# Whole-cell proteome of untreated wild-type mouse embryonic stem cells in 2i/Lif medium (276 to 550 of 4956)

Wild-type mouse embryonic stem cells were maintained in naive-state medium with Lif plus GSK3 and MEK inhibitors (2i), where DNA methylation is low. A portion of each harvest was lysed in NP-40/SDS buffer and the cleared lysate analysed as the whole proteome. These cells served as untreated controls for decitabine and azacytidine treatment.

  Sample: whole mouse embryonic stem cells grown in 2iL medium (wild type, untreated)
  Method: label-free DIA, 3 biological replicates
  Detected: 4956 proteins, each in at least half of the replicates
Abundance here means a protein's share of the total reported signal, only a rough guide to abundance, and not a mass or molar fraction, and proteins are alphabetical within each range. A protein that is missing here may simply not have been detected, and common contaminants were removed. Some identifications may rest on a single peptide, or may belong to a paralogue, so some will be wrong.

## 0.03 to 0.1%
  Abce1
  Abcf2
  Acadm
  Acads
  Acly
  Adss2
  Ak4
  Akap1
  Akap12
  Akr1b8
  Aldh2
  Alyref
  Amt
  Anxa6
  Ap1b1
  Ap2b1
  Apex1
  Api5
  Aprt
  Arhgdia
  Arpc5
  Atic
  Atp5f1c
  Atp5me
  Atp5mg
  Atp5po
  Bola2
  Bsg
  Bub3
  C1qbp
  Cad
  Canx
  Caprin1
  Capza2
  Carnmt1
  Cars1
  Casp6
  Cdk2
  Cfdp1
  Chmp4b
  Clns1a
  Copa
  Csde1
  Cse1l
  Ctps1
  Ctsd
  Dars1
  Ddb1
  Ddx39a
  Ddx6
  Dek
  Dhx15
  Dnmt3l
  Dppa5a
  Dstn
  Dtymk
  Dync1h1
  Echdc2
  Edf1
  Eftud2
  Eif2s2
  Eif3a
  Eif3b
  Eif3c
  Eif3d
  Eif3e
  Eif3f
  Eif3g
  Eif3i
  Eif3j1/Eif3j2
  Eif3k
  Eif5b
  Eprs1
  Erp29
  Etv6
  Farsb
  Fh
  Flna
  Flnb
  Fubp3
  Gabarapl2
  Ganab
  Gars1
  Gart
  Glod4
  Glrx3
  Gmps
  Gnai2
  Gnb1
  Got1
  Got2
  Gpi
  Grhpr
  Grpel1
  Gtpbp4
  H1-1
  H2ac4/H2ac6/H2ac7/…
  H2az1/H2az2
  Hadh
  Hcfc1
  Hdac1
  Hdlbp
  Hells
  Hint2
  Hk2
  Hnrnph1
  Hnrnpl
  Iars1
  Idh2
  Idh3a
  Igf2bp2
  Ilf2
  Impa2
  Ipo5
  Ipo7
  Iqgap1
  Kars1
  Kifc1
  Larp4
  Lars1
  Lman2
  Lmnb1
  Lsm2
  Lsm3
  Lypla1
  Magoh/Magohb
  Map4
  Mars1
  Matr3
  Mif
  Msh2
  Myh9
  Nap1l1
  Nars1
  Ndufa4
  Nedd4
  Nop56
  Npepps
  Npm3
  Nsf
  Nsfl1c
  Nsun2
  Nubp1
  Ogdh
  Ola1
  Ormdl2
  P4hb
  Pabpc4
  Pabpn1
  Pcnp
  Pdap1
  Pdhb
  Pdia4
  Pes1
  Pfas
  Pgam1
  Pgd
  Phgdh
  Plin3
  Plp2
  Ppib
  Ppp1ca
  Ppp2r1a
  Ppp4c
  Prkcsh
  Prmt1
  Prmt5
  Psma3
  Psma4
  Psma5
  Psma6
  Psmb1
  Psmb4
  Psmb7
  Psmc1
  Psmc4
  Psmc6
  Psmd1
  Psmd11
  Psmd12
  Psmd14
  Psmd2
  Psmd3
  Psmd7
  Pym1
  Qars1
  Rab15
  Rab1a
  Rab5c
  Rab7a
  Rac1
  Rangap1
  Rars1
  Rbbp4
  Rbbp7
  Rbm3
  Rbmxl1/Rbmx
  Rbpms2
  Rida
  Rpl10a
  Rpl18a
  Rpl19
  Rpl21
  Rpl29
  Rpl32
  Rpl37a
  Rpn1
  Rps11
  Rps15
  Rps20
  Rps23
  Rps27
  Ruvbl1
  Ruvbl2
  Sae1
  Safb2
  Sars1
  Serbp1
  Sf3b1
  Sf3b3
  Sf3b6
  Shmt1
  Slc2a3
  Slc7a5
  Smarca5
  Smurf1
  Snrnp70
  Snrpd2
  Snrpd3
  Snrpe
  Snu13
  Snx2
  Srrm2
  Srrt
  Ssb
  Ssrp1
  St13
  Sub1
  Sumo1
  Sumo2
  Supt16h
  Syncrip
  Tagln2
  Tardbp
  Tars1
  Tcea1
  Tcof1
  Tfrc
  Tnpo1
  Tpm3
  Trap1
  Trip12
  Tubb6
  Tufm
  Txn
  U2af2
  Uba1
  Uba2
  Ube2i
  Ubxn1
  Uchl5
  Upf1
  Uqcrc1
  Usp5
  Vapa
  Vars1
  Vdac3
  Vim
  Wars1
  Xpnpep1
  Xrcc5
  Yars1
  Ywhab
  Ywhag
  Ywhah